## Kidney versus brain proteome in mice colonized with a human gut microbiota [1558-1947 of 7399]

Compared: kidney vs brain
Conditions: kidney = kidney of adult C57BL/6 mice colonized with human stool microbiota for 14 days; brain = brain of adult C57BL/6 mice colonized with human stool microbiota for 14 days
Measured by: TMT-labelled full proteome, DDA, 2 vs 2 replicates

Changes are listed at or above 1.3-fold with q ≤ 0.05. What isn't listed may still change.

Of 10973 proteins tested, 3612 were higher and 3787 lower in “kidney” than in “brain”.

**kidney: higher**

| Gene name | Protein id | Factor | Replicates agreeing | q |
| --- | --- | --- | --- | --- |
| H2-Q10 | P01898 | 2.9x | 2/2 | 0.0002 |
| Ap1m2 | Q9WVP1 | 2.9x | 2/2 | 5e-05 |
| Nid1 | P10493 | 2.9x | 2/2 | 5e-05 |
| Apoh | Q01339 | 2.9x | 2/2 | 5e-05 |
| Cald1 | E9QA15 | 2.9x | 2/2 | 5e-05 |
| Agxt2 | Q3UEG6 | 2.9x | 2/2 | 0.0001 |
| Col3a1 | P08121 | 2.9x | 2/2 | 0.0002 |
| Slc6a13 | P31649 | 2.9x | 2/2 | 5e-05 |
| Rarres2 | Q9DD06 | 2.9x | 2/2 | 0.0001 |
| Ighg1 | P01869 | 2.9x | 2/2 | 6e-05 |
| Bend7 | Q8BSV3 | 2.9x | 2/2 | 0.0001 |
| Rcn3 | Q8BH97 | 2.9x | 2/2 | 5e-05 |
| Ppp1r3b | Q8C767 | 2.9x | 2/2 | 5e-05 |
| Pou2f1 | P25425 | 2.9x | 2/2 | 5e-05 |
| Por | P37040 | 2.9x | 2/2 | 0.0001 |
| Tha1 | Q6XPS7 | 2.9x | 2/2 | 5e-05 |
| Sirt6 | P59941 | 2.9x | 2/2 | 0.001 |
| Hacd2 | Q9D3B1 | 2.9x | 2/2 | 7e-05 |
| Itga8 | A2ARA8 | 2.9x | 2/2 | 5e-05 |
| Evpl | Q9D952 | 2.9x | 2/2 | 5e-05 |
| Stk40 | Q7TNL3 | 2.9x | 2/2 | 8e-05 |
| Mfsd1 | Q9DC37 | 2.9x | 2/2 | 5e-05 |
| Oxnad1 | Q8VE38 | 2.9x | 2/2 | 5e-05 |
| Txnip | Q8BG60 | 2.9x | 2/2 | 0.0005 |
| Uqcc6 | Q8BTC1 | 2.9x | 2/2 | 5e-05 |
| Hhex | P43120 | 2.9x | 2/2 | 0.0001 |
| Larp1b | F6U5V1 | 2.9x | 2/2 | 5e-05 |
| Stx3 | Q64704 | 2.9x | 2/2 | 5e-05 |
| Slc16a2 | O70324 | 2.9x | 2/2 | 6e-05 |
| Irgm1 | Q60766 | 2.9x | 2/2 | 0.0002 |
| C9 | P06683 | 2.9x | 2/2 | 0.0002 |
| Igfbp4 | P47879 | 2.9x | 2/2 | 7e-05 |
| Cers6 | Q8C172 | 2.9x | 2/2 | 5e-05 |
| C1qtnf7 | Q8BVD7 | 2.9x | 2/2 | 0.0002 |
| P3h2 | Q8CG71 | 2.9x | 2/2 | 7e-05 |
| Slc1a1 | P51906 | 2.9x | 2/2 | 5e-05 |
| Cdkn2c | Q60772 | 2.9x | 2/2 | 5e-05 |
| Hsd17b8 | P50171 | 2.9x | 2/2 | 7e-05 |
| Igkv12-44 | A0A140T8M2 | 2.9x | 2/2 | 5e-05 |
| Mug1 | P28665 | 2.9x | 2/2 | 0.0001 |
| Serpina6 | Q06770 | 2.9x | 2/2 | 0.0001 |
| St6galnac2 | P70277 | 2.9x | 2/2 | 5e-05 |
| Oplah | Q8K010 | 2.9x | 2/2 | 6e-05 |
| Col1a1 | P11087 | 2.9x | 2/2 | 0.0005 |
| Gvin1 | Q80SU7 | 2.9x | 2/2 | 5e-05 |
| Tmprss6 | Q9DBI0 | 2.9x | 2/2 | 0.0004 |
| Tgtp2 | Q3T9E4 | 2.9x | 2/2 | 9e-05 |
| Phldb2 | Q8K1N2 | 2.9x | 2/2 | 5e-05 |
| Scly | Q9JLI6 | 2.9x | 2/2 | 5e-05 |
| Echs1 | Q8BH95 | 2.9x | 2/2 | 7e-05 |
| Serpinf1 | P97298 | 2.9x | 2/2 | 0.0003 |
| Ppl | Q9R269 | 2.9x | 2/2 | 5e-05 |
| Sh3tc2 | Q80VA5 | 2.9x | 2/2 | 6e-05 |
| Plekhg3 | Q4VAC9 | 2.9x | 2/2 | 5e-05 |
| Sdhb | Q9CQA3 | 2.8x | 2/2 | 5e-05 |
| A1cf | Q5YD48 | 2.8x | 2/2 | 0.0003 |
| Loxl4 | Q924C6 | 2.8x | 2/2 | 8e-05 |
| Itga6 | Q61739 | 2.8x | 2/2 | 0.0001 |
| Glyctk | Q8QZY2 | 2.8x | 2/2 | 5e-05 |
| Cd300lg | Q1ERP8 | 2.8x | 2/2 | 5e-05 |
| H2-DMb1 | P35737 | 2.8x | 2/2 | 6e-05 |
| Lpcat3 | Q91V01 | 2.8x | 2/2 | 0.0001 |
| Myh9 | Q8VDD5 | 2.8x | 2/2 | 5e-05 |
| Acss3 | Q14DH7 | 2.8x | 2/2 | 5e-05 |
| Mfap5 | Q9QZJ6 | 2.8x | 2/2 | 6e-05 |
| Ccdc86 | Q9JJ89 | 2.8x | 2/2 | 5e-05 |
| Sftpb | P50405 | 2.8x | 2/2 | 6e-05 |
| Sp100 | O35892 | 2.8x | 2/2 | 5e-05 |
| Sfrp1 | Q8C4U3 | 2.8x | 2/2 | 0.0001 |
| Cd74 | P04441 | 2.8x | 2/2 | 8e-05 |
| Fhl2 | O70433 | 2.8x | 2/2 | 0.0001 |
| Tmem150a | Q91WN2 | 2.8x | 2/2 | 0.0003 |
| Mpp1 | P70290 | 2.8x | 2/2 | 5e-05 |
| Ltbp1 | Q8CG19 | 2.8x | 2/2 | 5e-05 |
| Bco2 | Q99NF1 | 2.8x | 2/2 | 5e-05 |
| Col18a1 | P39061 | 2.8x | 2/2 | 5e-05 |
| Cd151 | O35566 | 2.8x | 2/2 | 0.0001 |
| Cyth4 | Q80YW0 | 2.8x | 2/2 | 0.0001 |
| Pgpep1 | Q9ESW8 | 2.8x | 2/2 | 0.002 |
| Ptpn6 | P29351 | 2.8x | 2/2 | 5e-05 |
| Ranbp3l | Q6PDH4 | 2.8x | 2/2 | 7e-05 |
| Tmbim6 | Q9D2C7 | 2.8x | 2/2 | 0.0002 |
| Ttc7a | Q8BGB2 | 2.8x | 2/2 | 5e-05 |
| Tmed4 | Q8R1V4 | 2.8x | 2/2 | 6e-05 |
| Slc33a1 | Q99J27 | 2.8x | 2/2 | 5e-05 |
| Cav1 | P49817 | 2.8x | 2/2 | 5e-05 |
| Uap1l1 | Q3TW96 | 2.8x | 2/2 | 5e-05 |
| Tm7sf3 | Q9CRG1 | 2.8x | 2/2 | 5e-05 |
| Ifi204 | P0DOV2 | 2.8x | 2/2 | 6e-05 |
| Cfb | P04186 | 2.8x | 2/2 | 6e-05 |
| Tax1bp3 | Q9DBG9 | 2.8x | 2/2 | 5e-05 |
| Cyp39a1 | Q9JKJ9 | 2.8x | 2/2 | 0.0003 |
| Ighv4-1 | A0A075B5R5 | 2.8x | 2/2 | 0.0002 |
| Insrr | Q9WTL4 | 2.8x | 2/2 | 0.001 |
| Igkc | P01837 | 2.8x | 2/2 | 5e-05 |
| Rigi | Q6Q899 | 2.8x | 2/2 | 8e-05 |
| Akr1b1 | P45376 | 2.8x | 2/2 | 5e-05 |
| Cfhr1 | Q61406 | 2.8x | 2/2 | 9e-05 |
| Tln1 | P26039 | 2.8x | 2/2 | 5e-05 |
| Apoa4 | P06728 | 2.8x | 2/2 | 0.0003 |
| Itih1 | Q61702 | 2.8x | 2/2 | 5e-05 |
| Btnl9 | Q8BJE2 | 2.8x | 2/2 | 5e-05 |
| Arpc1b | Q9WV32 | 2.8x | 2/2 | 5e-05 |
| Gstz1 | Q9WVL0 | 2.8x | 2/2 | 0.0003 |
| Myo6 | Q64331 | 2.8x | 2/2 | 8e-05 |
| F12 | Q80YC5 | 2.7x | 2/2 | 5e-05 |
| C1galt1c1 | Q9JMG2 | 2.7x | 2/2 | 6e-05 |
| Lgals3 | P16110 | 2.7x | 2/2 | 5e-05 |
| Fadd | Q61160 | 2.7x | 2/2 | 5e-05 |
| Spsb2 | O88838 | 2.7x | 2/2 | 8e-05 |
| Galc | P54818 | 2.7x | 2/2 | 5e-05 |
| Cfp | P11680 | 2.7x | 2/2 | 7e-05 |
| Ambp | Q07456 | 2.7x | 2/2 | 0.0006 |
| Mthfd1 | Q922D8 | 2.7x | 2/2 | 7e-05 |
| Impa2 | Q91UZ5 | 2.7x | 2/2 | 6e-05 |
| Ttf2 | Q5NC05 | 2.7x | 2/2 | 7e-05 |
| Mfsd10 | Q9D2V8 | 2.7x | 2/2 | 6e-05 |
| Naalad2 | Q9CZR2 | 2.7x | 2/2 | 6e-05 |
| Eef2kmt | Q3UZW7 | 2.7x | 2/2 | 6e-05 |
| Kng1 | O08677 | 2.7x | 2/2 | 6e-05 |
| Cideb | O70303 | 2.7x | 2/2 | 0.0001 |
| Itih2 | Q61703 | 2.7x | 2/2 | 9e-05 |
| Gsr | P47791 | 2.7x | 2/2 | 6e-05 |
| Chst7 | Q9EP78 | 2.7x | 2/2 | 6e-05 |
| Lactb | Q9EP89 | 2.7x | 2/2 | 6e-05 |
| Atp6v1g1 | Q9CR51 | 2.7x | 2/2 | 8e-05 |
| Tmem38b | Q9DAV9 | 2.7x | 2/2 | 0.0001 |
| Mgat2 | Q921V5 | 2.7x | 2/2 | 6e-05 |
| Etfa | Q99LC5 | 2.7x | 2/2 | 0.0001 |
| Cox16 | Q9CR63 | 2.7x | 2/2 | 6e-05 |
| Cldn19 | Q9ET38 | 2.7x | 2/2 | 8e-05 |
| Mettl27 | Q8BGM4 | 2.7x | 2/2 | 6e-05 |
| Tf | Q921I1 | 2.7x | 2/2 | 6e-05 |
| Dpt | Q9QZZ6 | 2.7x | 2/2 | 7e-05 |
| Dpp4 | P28843 | 2.7x | 2/2 | 6e-05 |
| Cisd3 | B1AR13 | 2.7x | 2/2 | 6e-05 |
| Nid2 | O88322 | 2.7x | 2/2 | 6e-05 |
| Ahnak | E9Q616 | 2.7x | 2/2 | 6e-05 |
| Kyat1 | Q8BTY1 | 2.7x | 2/2 | 0.0001 |
| Bspry | Q80YW5 | 2.7x | 2/2 | 6e-05 |
| Lrch4 | Q921G6 | 2.7x | 2/2 | 6e-05 |
| Mylk | Q6PDN3 | 2.7x | 2/2 | 6e-05 |
| Osbpl3 | Q9DBS9 | 2.7x | 2/2 | 6e-05 |
| Pctp | P53808 | 2.7x | 2/2 | 0.0002 |
| Postn | Q62009 | 2.7x | 2/2 | 6e-05 |
| Camp | P51437 | 2.7x | 2/2 | 0.0008 |
| Smpd2 | O70572 | 2.7x | 2/2 | 6e-05 |
| Pecam1 | Q08481 | 2.7x | 2/2 | 6e-05 |
| Pex10 | B1AUE5 | 2.7x | 2/2 | 6e-05 |
| Acot8 | P58137 | 2.7x | 2/2 | 6e-05 |
| Icam2 | P35330 | 2.7x | 2/2 | 0.0001 |
| Igkv4-58 | A0A075B5M3 | 2.7x | 2/2 | 0.01 |
| Mfap2 | P55002 | 2.7x | 2/2 | 0.0004 |
| Hspd1 | P63038 | 2.7x | 2/2 | 6e-05 |
| F11r | O88792 | 2.7x | 2/2 | 6e-05 |
| Dusp16 | Q6PCP3 | 2.7x | 2/2 | 6e-05 |
| Lyplal1 | Q3UFF7 | 2.7x | 2/2 | 6e-05 |
| Ak3 | Q9WTP7 | 2.7x | 2/2 | 8e-05 |
| Kcp | Q3U492 | 2.7x | 2/2 | 7e-05 |
| Fbln1 | Q08879 | 2.7x | 2/2 | 6e-05 |
| Afg3l1 | Q920A7 | 2.7x | 2/2 | 6e-05 |
| Hmox1 | P14901 | 2.7x | 2/2 | 7e-05 |
| Akirin2 | B1AXD8 | 2.7x | 2/2 | 0.0003 |
| P4hb | P09103 | 2.7x | 2/2 | 0.001 |
| Lbr | Q3U9G9 | 2.7x | 2/2 | 6e-05 |
| Mgl2 | A9XX86 | 2.7x | 2/2 | 0.0001 |
| Znf185 | Q62394 | 2.7x | 2/2 | 6e-05 |
| Slc25a16 | Q8C0K5 | 2.7x | 2/2 | 6e-05 |
| Dnph1 | Q80VJ3 | 2.7x | 2/2 | 6e-05 |
| Plek2 | Q9WV52 | 2.7x | 2/2 | 7e-05 |
| Podn | Q7TQ62 | 2.7x | 2/2 | 6e-05 |
| Rab32 | Q9CZE3 | 2.7x | 2/2 | 0.0002 |
| Tmem205 | Q91XE8 | 2.7x | 2/2 | 0.0004 |
| Rhod | P97348 | 2.7x | 2/2 | 8e-05 |
| P01675 | P01675 | 2.7x | 2/2 | 0.0005 |
| Tead1 | P30051 | 2.7x | 2/2 | 6e-05 |
| Ar | P19091 | 2.7x | 2/2 | 7e-05 |
| Fahd2a | Q3TC72 | 2.7x | 2/2 | 6e-05 |
| Galk2 | Q68FH4 | 2.6x | 2/2 | 6e-05 |
| Acnat2 | Q8BGG9 | 2.6x | 2/2 | 0.0003 |
| Gk5 | Q8BX05 | 2.6x | 2/2 | 6e-05 |
| Alox15 | P39654 | 2.6x | 2/2 | 0.0004 |
| Glb1 | P23780 | 2.6x | 2/2 | 6e-05 |
| Grb7 | Q03160 | 2.6x | 2/2 | 6e-05 |
| Nmnat3 | Q99JR6 | 2.6x | 2/2 | 6e-05 |
| Flna | Q8BTM8 | 2.6x | 2/2 | 6e-05 |
| Plin4 | O88492 | 2.6x | 2/2 | 0.0001 |
| Wdr74 | Q8VCG3 | 2.6x | 2/2 | 6e-05 |
| Tmem52b | Q0VBF2 | 2.6x | 2/2 | 0.002 |
| Ppcs | Q8VDG5 | 2.6x | 2/2 | 6e-05 |
| Lima1 | Q9ERG0 | 2.6x | 2/2 | 6e-05 |
| Tpm2 | P58774 | 2.6x | 2/2 | 6e-05 |
| Pth1r | P41593 | 2.6x | 2/2 | 6e-05 |
| C5 | P06684 | 2.6x | 2/2 | 6e-05 |
| Igkv6-15 | A0A140T8M5 | 2.6x | 2/2 | 0.0008 |

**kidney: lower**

| Gene | Protein id | Factor | Replicates agreeing | q |
| --- | --- | --- | --- | --- |
| Xkr4 | Q5GH67 | 4.2x | 2/2 | 6e-05 |
| Nell2 | Q61220 | 4.1x | 2/2 | 3e-05 |
| Slitrk4 | Q810B8 | 4.1x | 2/2 | 3e-05 |
| Lgalsl | Q8VED9 | 4.1x | 2/2 | 3e-05 |
| Amer2 | Q8CCJ4 | 4.1x | 2/2 | 3e-05 |
| Pfkp | Q9WUA3 | 4.1x | 2/2 | 3e-05 |
| Sec11c | Q9D8V7 | 4.1x | 2/2 | 3e-05 |
| Arhgef9 | Q3UTH8 | 4.1x | 2/2 | 3e-05 |
| Ccdc136 | Q3TVA9 | 4.1x | 2/2 | 3e-05 |
| Snph | Q80U23 | 4.1x | 2/2 | 3e-05 |
| Dact3 | Q0PHV7 | 4.1x | 2/2 | 3e-05 |
| Aifm3 | Q3TY86 | 4.1x | 2/2 | 3e-05 |
| Rlbp1 | Q9Z275 | 4.1x | 2/2 | 4e-05 |
| Plch2 | A2AP18 | 4.1x | 2/2 | 3e-05 |
| Tmcc2 | Q80W04 | 4.1x | 2/2 | 3e-05 |
| Gfra2 | O08842 | 4.1x | 2/2 | 3e-05 |
| Prrt1 | O35449 | 4.1x | 2/2 | 3e-05 |
| Pacs1 | Q8K212 | 4.1x | 2/2 | 3e-05 |
| Dlgap2 | Q8BJ42 | 4.1x | 2/2 | 0.001 |
| Gnaz | O70443 | 4.1x | 2/2 | 3e-05 |
| Mapk8ip1 | Q9WVI9 | 4.1x | 2/2 | 3e-05 |
| Fmn2 | Q9JL04 | 4.1x | 2/2 | 3e-05 |
| Slc4a3 | P16283 | 4.1x | 2/2 | 3e-05 |
| Cdk14 | O35495 | 4.1x | 2/2 | 3e-05 |
| Hspa4l | P48722 | 4.1x | 2/2 | 3e-05 |
| Mlf2 | Q99KX1 | 4.1x | 2/2 | 3e-05 |
| Dnajb2 | Q9QYI5 | 4.1x | 2/2 | 3e-05 |
| Bace1 | P56818 | 4.1x | 2/2 | 3e-05 |
| Nyap2 | Q8BM65 | 4.1x | 2/2 | 3e-05 |
| Chaf1a | Q9QWF0 | 4.1x | 2/2 | 4e-05 |
| Cacna1b | O55017 | 4.1x | 2/2 | 3e-05 |
| Dmbt1 | Q60997 | 4x | 2/2 | 3e-05 |
| Slc8a3 | S4R2P9 | 4x | 2/2 | 3e-05 |
| Adcy2 | Q80TL1 | 4x | 2/2 | 3e-05 |
| C1qtnf4 | Q8R066 | 4x | 2/2 | 3e-05 |
| Cuedc2 | Q9CXX9 | 4x | 2/2 | 3e-05 |
| Adcy9 | P51830 | 4x | 2/2 | 3e-05 |
| Mapk8ip3 | Q9ESN9 | 4x | 2/2 | 3e-05 |
| Begain | Q68EF6 | 4x | 2/2 | 3e-05 |
| Slc32a1 | O35633 | 4x | 2/2 | 4e-05 |
| Rims1 | Q99NE5 | 4x | 2/2 | 3e-05 |
| Ttc7b | E9Q6P5 | 4x | 2/2 | 3e-05 |
| Gdpd1 | Q9CRY7 | 4x | 2/2 | 3e-05 |
| Trpm3 | J9S314 | 4x | 2/2 | 3e-05 |
| Tmem38a | Q3TMP8 | 4x | 2/2 | 3e-05 |
| Apba1 | B2RUJ5 | 4x | 2/2 | 3e-05 |
| Slitrk2 | Q810C0 | 4x | 2/2 | 3e-05 |
| Cracd | Q5PR69 | 4x | 2/2 | 3e-05 |
| Vsnl1 | P62761 | 4x | 2/2 | 7e-05 |
| Grm3 | Q9QYS2 | 4x | 2/2 | 4e-05 |
| Lxn | P70202 | 4x | 2/2 | 3e-05 |
| Map7d1 | A2AJI0 | 4x | 2/2 | 3e-05 |
| Adgrb2 | Q8CGM1 | 4x | 2/2 | 3e-05 |
| Ptprn | Q60673 | 4x | 2/2 | 3e-05 |
| Adcy3 | Q8VHH7 | 4x | 2/2 | 3e-05 |
| Tshz3 | Q8CGV9 | 4x | 2/2 | 0.0003 |
| Nrip1 | Q8CBD1 | 4x | 2/2 | 6e-05 |
| Hecw2 | Q6I6G8 | 4x | 2/2 | 3e-05 |
| Ephb6 | O08644 | 4x | 2/2 | 3e-05 |
| Impact | O55091 | 4x | 2/2 | 3e-05 |
| Pitpnm3 | Q3UHE1 | 4x | 2/2 | 3e-05 |
| Oscp1 | Q8BHW2 | 4x | 2/2 | 3e-05 |
| Nptx2 | O70340 | 4x | 2/2 | 6e-05 |
| Phactr1 | Q2M3X8 | 3.9x | 2/2 | 6e-05 |
| Aplp1 | Q03157 | 3.9x | 2/2 | 3e-05 |
| Kcnab3 | P97382 | 3.9x | 2/2 | 3e-05 |
| Arfgef3 | Q3UGY8 | 3.9x | 2/2 | 3e-05 |
| Sptbn2 | Q68FG2 | 3.9x | 2/2 | 3e-05 |
| Stmn2 | P55821 | 3.9x | 2/2 | 7e-05 |
| Ppp1r3f | Q9JIG4 | 3.9x | 2/2 | 3e-05 |
| Lrrtm4 | Q80XG9 | 3.9x | 2/2 | 3e-05 |
| Pam | P97467 | 3.9x | 2/2 | 3e-05 |
| Hdgfl3 | Q9JMG7 | 3.9x | 2/2 | 4e-05 |
| Dok7 | Q18PE0 | 3.9x | 2/2 | 4e-05 |
| Znf385b | Q8BXJ8 | 3.9x | 2/2 | 3e-05 |
| Cadm1 | Q8R5M8 | 3.9x | 2/2 | 3e-05 |
| Fam171a2 | A2A699 | 3.9x | 2/2 | 3e-05 |
| Selenow | P63300 | 3.9x | 2/2 | 3e-05 |
| Tmem100 | Q9CQG9 | 3.9x | 2/2 | 3e-05 |
| Gprasp2 | Q8BUY8 | 3.9x | 2/2 | 4e-05 |
| Iqsec2 | Q5DU25 | 3.9x | 2/2 | 3e-05 |
| Mark4 | Q8CIP4 | 3.9x | 2/2 | 3e-05 |
| Ipcef1 | Q5DU31 | 3.9x | 2/2 | 7e-05 |
| Sugp2 | Q8CH09 | 3.9x | 2/2 | 3e-05 |
| Itm2a | Q61500 | 3.9x | 2/2 | 6e-05 |
| Alcam | Q61490 | 3.9x | 2/2 | 3e-05 |
| Armh4 | Q8BT18 | 3.9x | 2/2 | 3e-05 |
| Bmerb1 | Q8R1Y2 | 3.9x | 2/2 | 6e-05 |
| Fbll1 | Q80WS3 | 3.9x | 2/2 | 3e-05 |
| Epha7 | Q61772 | 3.9x | 2/2 | 0.001 |
| Clic6 | Q8BHB9 | 3.9x | 2/2 | 3e-05 |
| Msi1 | Q61474 | 3.9x | 2/2 | 4e-05 |
| Panx2 | Q6IMP4 | 3.9x | 2/2 | 4e-05 |
| Rasgrf2 | P70392 | 3.9x | 2/2 | 3e-05 |
| Baalc | Q8VHV1 | 3.9x | 2/2 | 3e-05 |
| Rapgefl1 | Q68EF8 | 3.9x | 2/2 | 3e-05 |
| Sybu | Q8BHS8 | 3.9x | 2/2 | 3e-05 |
| Tmeff1 | Q6PFE7 | 3.9x | 2/2 | 3e-05 |
| Marcksl1 | P28667 | 3.9x | 2/2 | 4e-05 |
| Pcdh7 | A0A0A6YY83 | 3.9x | 2/2 | 3e-05 |
| Efr3b | Q6ZQ18 | 3.9x | 2/2 | 3e-05 |
| Nudt3 | Q9JI46 | 3.9x | 2/2 | 3e-05 |
| Lmbr1 | Q9JIT0 | 3.9x | 2/2 | 4e-05 |
| Rragb | Q6NTA4 | 3.9x | 2/2 | 0.0001 |
| Actn2 | Q9JI91 | 3.9x | 2/2 | 3e-05 |
| Jakmip1 | Q8BVL9 | 3.9x | 2/2 | 3e-05 |
| Psip1 | Q99JF8 | 3.9x | 2/2 | 4e-05 |
| Nlgn4l | B0F2B4 | 3.8x | 2/2 | 3e-05 |
| Rasgrf1 | P27671 | 3.8x | 2/2 | 3e-05 |
| Tprg1l | Q9DBS2 | 3.8x | 2/2 | 3e-05 |
| Kcnq5 | Q9JK45 | 3.8x | 2/2 | 3e-05 |
| Ddhd1 | Q80YA3 | 3.8x | 2/2 | 3e-05 |
| Kcna4 | Q61423 | 3.8x | 2/2 | 3e-05 |
| Lrrc4b | P0C192 | 3.8x | 2/2 | 3e-05 |
| D430041D05Rik | A0A2R8VKG2 | 3.8x | 2/2 | 3e-05 |
| Pcdhgb1 | Q91XX8 | 3.8x | 2/2 | 3e-05 |
| Zfat | Q7TS63 | 3.8x | 2/2 | 5e-05 |
| Cdh8 | P97291 | 3.8x | 2/2 | 3e-05 |
| Psat1 | Q99K85 | 3.8x | 2/2 | 3e-05 |
| Nrxn2 | E9Q7X7 | 3.8x | 2/2 | 4e-05 |
| Kalrn | A2CG49 | 3.8x | 2/2 | 3e-05 |
| Olig2 | Q9EQW6 | 3.8x | 2/2 | 6e-05 |
| Vangl2 | Q91ZD4 | 3.8x | 2/2 | 4e-05 |
| Tuba8 | Q9JJZ2 | 3.8x | 2/2 | 3e-05 |
| Lingo1 | Q9D1T0 | 3.8x | 2/2 | 0.0001 |
| Ptgds | O09114 | 3.8x | 2/2 | 3e-05 |
| Fam177a1 | Q8BR63 | 3.8x | 2/2 | 3e-05 |
| Slitrk5 | Q810B7 | 3.8x | 2/2 | 3e-05 |
| Csrp3 | P50462 | 3.8x | 2/2 | 0.0001 |
| Lmln | Q8BMN4 | 3.8x | 2/2 | 4e-05 |
| Map2k1 | P31938 | 3.8x | 2/2 | 3e-05 |
| Cbln1 | Q9R171 | 3.8x | 2/2 | 3e-05 |
| Celf2 | Q9Z0H4 | 3.8x | 2/2 | 3e-05 |
| Calm1 | P0DP26 | 3.8x | 2/2 | 3e-05 |
| Epha4 | Q03137 | 3.8x | 2/2 | 3e-05 |
| Lancl2 | Q9JJK2 | 3.8x | 2/2 | 3e-05 |
| Inpp1 | P49442 | 3.8x | 2/2 | 3e-05 |
| Mpz | P27573 | 3.8x | 2/2 | 0.004 |
| Kcnb2 | A6H8H5 | 3.8x | 2/2 | 3e-05 |
| Strip2 | Q8C9H6 | 3.8x | 2/2 | 3e-05 |
| Crabp2 | P22935 | 3.8x | 2/2 | 5e-05 |
| Ppp1r3e | Q8BRJ4 | 3.8x | 2/2 | 4e-05 |
| Pianp | Q6P1B3 | 3.8x | 2/2 | 3e-05 |
| Nwd2 | Q6P5U7 | 3.8x | 2/2 | 3e-05 |
| Thy1 | P01831 | 3.8x | 2/2 | 3e-05 |
| Baiap3 | Q80TT2 | 3.8x | 2/2 | 3e-05 |
| Gas7 | Q60780 | 3.8x | 2/2 | 3e-05 |
| Tbr1 | Q64336 | 3.8x | 2/2 | 3e-05 |
| Porcn | Q9JJJ7 | 3.8x | 2/2 | 3e-05 |
| Tubg2 | Q8VCK3 | 3.8x | 2/2 | 5e-05 |
| Trpv2 | Q9WTR1 | 3.7x | 2/2 | 3e-05 |
| Pkm | P52480 | 3.7x | 2/2 | 3e-05 |
| Drd1 | Q61616 | 3.7x | 2/2 | 5e-05 |
| Ube2o | Q6ZPJ3 | 3.7x | 2/2 | 3e-05 |
| Lrch2 | Q3UMG5 | 3.7x | 2/2 | 4e-05 |
| Tyro3 | P55144 | 3.7x | 2/2 | 4e-05 |
| Ppp2r5e | Q61151 | 3.7x | 2/2 | 4e-05 |
| Kctd8 | Q50H33 | 3.7x | 2/2 | 4e-05 |
| Pcsk2 | P21661 | 3.7x | 2/2 | 4e-05 |
| Gpr62 | Q80UC6 | 3.7x | 2/2 | 8e-05 |
| Jpt1 | P97825 | 3.7x | 2/2 | 4e-05 |
| Ppfia4 | B8QI36 | 3.7x | 2/2 | 4e-05 |
| Atp8a2 | P98200 | 3.7x | 2/2 | 4e-05 |
| Myrip | Q8K3I4 | 3.7x | 2/2 | 4e-05 |
| Gabra4 | Q9D6F4 | 3.7x | 2/2 | 4e-05 |
| Elovl4 | Q9EQC4 | 3.7x | 2/2 | 0.003 |
| Ephb2 | P54763 | 3.7x | 2/2 | 4e-05 |
| Sacs | Q9JLC8 | 3.7x | 2/2 | 4e-05 |
| Map9 | Q3TRR0 | 3.7x | 2/2 | 4e-05 |
| Trio | Q0KL02 | 3.7x | 2/2 | 4e-05 |
| Prkaca | P05132 | 3.7x | 2/2 | 4e-05 |
| Ajm1 | A2AJA9 | 3.7x | 2/2 | 4e-05 |
| Tbc1d24 | Q3UUG6 | 3.7x | 2/2 | 4e-05 |
| Kcnc2 | Q14B80 | 3.7x | 2/2 | 4e-05 |
| Gja1 | P23242 | 3.7x | 2/2 | 4e-05 |
| Dkk3 | Q9QUN9 | 3.7x | 2/2 | 4e-05 |
| Tmem266 | Q8BZB3 | 3.7x | 2/2 | 0.0002 |
| Tspyl4 | Q8VD63 | 3.7x | 2/2 | 4e-05 |
| Dtd1 | Q9DD18 | 3.7x | 2/2 | 4e-05 |
| Pard6a | Q9Z101 | 3.7x | 2/2 | 4e-05 |
| Tmprss2 | Q9JIQ8 | 3.7x | 2/2 | 0.0006 |
| Mink1 | Q9JM52 | 3.7x | 2/2 | 4e-05 |
| Sfxn5 | Q925N0 | 3.7x | 2/2 | 4e-05 |
| Acsm4 | Q80W40 | 3.7x | 2/2 | 0.01 |
| Nol4 | P60954 | 3.7x | 2/2 | 5e-05 |
| Hs3st1 | O35310 | 3.7x | 2/2 | 4e-05 |
| Xk | Q9QXY7 | 3.7x | 2/2 | 4e-05 |
| Numbl | O08919 | 3.7x | 2/2 | 4e-05 |
| C1ql3 | Q9ESN4 | 3.6x | 2/2 | 4e-05 |
| Cdh4 | P39038 | 3.6x | 2/2 | 4e-05 |
| Serinc5 | Q8BHJ6 | 3.6x | 2/2 | 4e-05 |
| Ppp1r9a | H3BJD6 | 3.6x | 2/2 | 4e-05 |
| Gnai1 | B2RSH2 | 3.6x | 2/2 | 4e-05 |
| Mapk1 | P63085 | 3.6x | 2/2 | 4e-05 |
| Akt3 | Q9WUA6 | 3.6x | 2/2 | 4e-05 |